RHTO_04971, Medium-chain-acyl-CoA dehydrogenase in Rhodotorula toruloides

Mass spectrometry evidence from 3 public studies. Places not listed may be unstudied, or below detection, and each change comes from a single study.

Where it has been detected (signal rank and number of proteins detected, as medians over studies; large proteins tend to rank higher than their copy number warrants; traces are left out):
cultured cells  #720 of 2800 (3 studies, 620 to 1700)

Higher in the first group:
xylose vs glucose as sole carbon source — Rhodotorula toruloides CBS 14 cells grown in batch bioreactor cultures under nitrogen limitation — 1.8x (n=3)
168 h late stationary phase vs 48 h exponential phase — Rhodotorula toruloides cells grown on xylose in batch bioreactors — 1.6x (n=3)